# Drosophila melanogaster l(1)G0004 RNA-binding protein pno1

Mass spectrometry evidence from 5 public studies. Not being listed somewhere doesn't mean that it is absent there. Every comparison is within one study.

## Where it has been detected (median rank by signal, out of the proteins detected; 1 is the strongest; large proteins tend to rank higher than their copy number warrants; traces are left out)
* larva [rank 2400 of 5000 (1 study)]
* S2R+ cells [rank 2500 of 4200 (1 study)]
* prepupa [rank 4000 of 6900 (1 study)]

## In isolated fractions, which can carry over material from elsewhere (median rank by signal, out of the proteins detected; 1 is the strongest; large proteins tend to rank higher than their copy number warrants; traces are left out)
* ovarian somatic cells, chromatin [rank 180 of 690 (1 study)]
* L2-4 cells, final pellet [rank 850 of 3300 (1 study)]
* L2-4 cells, chromatin [rank 1000 of 3400 (1 study)]

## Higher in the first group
* Drosophila S2R+ cells | Fl(2)d knockdown vs lacZ control knockdown | 1.7-fold (n=4)

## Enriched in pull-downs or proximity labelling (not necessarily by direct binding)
* anti-FLAG pull-downs from Drosophila melanogaster OSCs expressing Shu-FLAG vs anti-FLAG pull-downs from Drosophila melanogaster OSCs expressing luciferase-FLAG | Shu-FLAG pull-down vs luciferase-FLAG pull-down | quantified only in Shu-FLAG (n=3)